# atpG, ATP synthase gamma chain in Escherichia coli [P0ABA6]

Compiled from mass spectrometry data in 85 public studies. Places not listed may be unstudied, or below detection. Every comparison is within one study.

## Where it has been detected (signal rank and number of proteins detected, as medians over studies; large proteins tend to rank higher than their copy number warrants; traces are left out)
cultured cells (Escherichia coli with Escherichia virus T7)  rank 190 of 2700 (1 study)
biofilm  rank 240 of 2100 (2 studies, 180 to 290)
adhered cells  rank 170 of 1000 (1 study)
cultured cells  rank 220 of 1600 (71 studies, middle half 170 to 270)
cultured cells (Escherichia coli with Escherichia phage hildybeyeler)  rank 280 of 2400 (1 study)
cultured cells (Escherichia coli with Eggerthella lenta)  rank 230 of 1300 (1 study)
cultured cells (Escherichia coli with Piromyces finnis)  rank 280 of 1600 (1 study)
SNU-C5 cells (Homo sapiens with Escherichia coli)  rank 3300 of 9100 (1 study)

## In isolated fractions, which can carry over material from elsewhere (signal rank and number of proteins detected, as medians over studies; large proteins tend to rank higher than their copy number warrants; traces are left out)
cultured cells, membrane vesicles, gradient fraction 2  rank 8 of 760 (1 study)
cultured cells, membrane vesicles, gradient fraction 3  rank 14 of 1600 (1 study)
cultured cells, membrane vesicles, gradient fraction 4  rank 22 of 2000 (1 study)
cultured cells, membrane vesicles, gradient fraction 5  rank 32 of 2000 (1 study)
cultured cells, Tris/Triton X-100-soluble fraction  rank 29 of 820 (1 study)
cultured cells, inclusion bodies  rank 53 of 1100 (1 study)
cultured cells, membrane vesicles, gradient fraction 6  rank 73 of 2000 (1 study)
cultured cells, membranes  rank 80 of 1600 (2 studies, 43 to 120)
cultured cells, Tris/SDS-soluble fraction  rank 52 of 650 (1 study)
cultured cells, insoluble fraction  rank 93 of 1900 (3 studies, 49 to 260)
cultured cells, 40S particles  rank 74 of 1000 (1 study)
cultured cells, 50S ribosomal particles  rank 71 of 860 (1 study)
cultured cells, membrane vesicles, gradient fraction 7  rank 120 of 2000 (1 study)
cultured cells, 30S ribosomal particles  rank 99 of 1000 (1 study)
cultured cells, 20S particles  rank 110 of 1100 (1 study)
cultured cells, extracellular vesicles  rank 140 of 750 (1 study)
cultured cells, membrane vesicles, gradient fraction 8  rank 240 of 2000 (1 study)
cultured cells, protein aggregates  rank 270 of 2400 (1 study)
colony biofilm, outer membrane and extracellular matrix  rank 150 of 610 (1 study)
cultured cells, soluble high molecular weight fraction  rank 300 of 1800 (1 study)
cultured cells, soluble fraction  rank 390 of 2100 (1 study)
cultured cells, OOPS interphase  rank 310 of 1100 (1 study)

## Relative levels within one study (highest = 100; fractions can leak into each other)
fractions of cultured cells: membrane vesicles, gradient fraction 2 100, membrane vesicles, gradient fraction 3 81, membrane vesicles, gradient fraction 4 66, membrane vesicles, gradient fraction 5 44, down to membrane vesicles 11
fractions of cultured cells: Tris/Triton X-100-soluble fraction 100, Tris/SDS-soluble fraction 48, Tris-soluble fraction 1

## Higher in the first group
Escherichia coli W3110 Δrha cells carrying a rhamnose-inducible expression vector, grown in LB; periplasmic hGH production (Hbp signal peptide) vs empty vector: 2.3-fold (n=3)
Escherichia coli W3110 Δrha cells carrying a rhamnose-inducible expression vector, grown in LB; periplasmic hGH production (OmpA signal peptide) vs empty vector: 1.5-fold (n=3)
Escherichia coli W3110 Δrha cells carrying a rhamnose-inducible expression vector, grown in LB; periplasmic hGH production (PhoA signal peptide) vs empty vector: 1.6-fold (n=3)
Escherichia coli K-12 cells growing in LB; 90 min outgrowth vs stationary phase (0 min): 2.1-fold (n=2)
Escherichia coli K-12 MG1655 cultures; 5x rnpA49 amplification vs rnpA49 parent, both at 30 C: 1.4-fold (n=2)
Escherichia coli K-12 MG1655 cultures; 5x rnpA49 amplification vs rnpA49 parent, both at 40 C: 1.4-fold (n=2)
Escherichia coli BLR(DE3) cells grown in Luria Bertani broth; stationary phase (22 h) vs exponential phase (3 h): 2.6-fold (n=5)
Escherichia coli BW25113 cells grown in Mueller Hinton broth, stationary phase; tolC ybjP double deletion vs wild type, stationary phase: 1.5-fold (n=3)
human SNU-C5 colorectal cancer cells; EPEC-0 infection (2 h) vs uninfected: 14-fold (n=2)
human SNU-C5 colorectal cancer cells; EPEC-1 infection (2 h) vs uninfected: 74-fold (n=2)
human SNU-C5 colorectal cancer cells; EPEC-2 infection (2 h) vs uninfected: 57-fold (n=2)
human SNU-C5 colorectal cancer cells; EPEC-1 TirAA infection (2 h) vs uninfected: 83-fold (n=2)

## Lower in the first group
Escherichia coli K-12 DH5α cells grown in M9LB medium; early stationary phase vs exponential phase: 1.6-fold (n=3)
OOPS interphase (protein-RNA adducts) from UV-cross-linked Escherichia coli K-12 DH5α cells grown in M9LB medium; early stationary phase vs exponential phase: 1.8-fold (n=3)

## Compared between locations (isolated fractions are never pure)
Escherichia coli K-12 MG1655 cells grown in LB to early stationary phase; Tris/Triton X-100-soluble fraction vs Tris-soluble fraction: 190-fold higher (n=3)
Escherichia coli K-12 MG1655 cells grown in LB to early stationary phase; Tris/SDS-soluble fraction vs Tris-soluble fraction: 60-fold higher (n=3)
Escherichia coli cultured cells; outer membrane vesicles vs parent whole bacteria: 2.8-fold higher (n=3)